putA, proline dehydrogenase in Staphylococcus aureus [A0A0H2XHP8]

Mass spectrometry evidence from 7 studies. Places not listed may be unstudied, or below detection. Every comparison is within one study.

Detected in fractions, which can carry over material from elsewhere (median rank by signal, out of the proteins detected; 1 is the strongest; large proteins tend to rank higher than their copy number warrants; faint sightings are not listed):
  cultured cells, cell surface [no. 150 of 560 (1 study)]

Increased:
  pooled human serum (2 h) vs RPMI 1640 medium (2 h), in Staphylococcus aureus strain BPH2760 cultured cells: 2.5× (n=6)
  pooled human serum (2 h) vs RPMI 1640 medium (2 h), in Staphylococcus aureus strain BPH2819 cultured cells: 2.7× (n=6)
  6 h vs 3 h of growth, in cells of Staphylococcus aureus USA300 LAC grown in TSB: 21× (n=4)
  16 h vs 3 h of growth, in cells of Staphylococcus aureus USA300 LAC grown in TSB: 38× (n=4)
  growth on bovine serum vs growth on BHI, in Staphylococcus aureus JE2 (MRSA) cultures grown on agar: 2.1× (n=5)
  growth in milk vs growth on BHI, in Staphylococcus aureus JE2 (MRSA) cultures grown on agar: 1.9× (n=5)

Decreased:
  crizotinib (0.5x MIC, 1 h) vs untreated, in S. aureus Newman cultured in TSB: 2.1× (n=3)
  500 µM 2,2-dipyridyl (6 h) vs untreated, in Staphylococcus aureus USA300 LAC wild-type cells grown in TSB: 2.7× (n=3)
  6 µM L15 (5 h) vs DMSO, in Staphylococcus aureus USA300 Lac (JE2) cells: 2.7× (n=4)

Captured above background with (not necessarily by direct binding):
  6 µM L15 probe vs DMSO, in Staphylococcus aureus USA300 Lac (JE2) cells, UV-irradiated, biotin-clicked and streptavidin-enriched: 2.4× (n=4)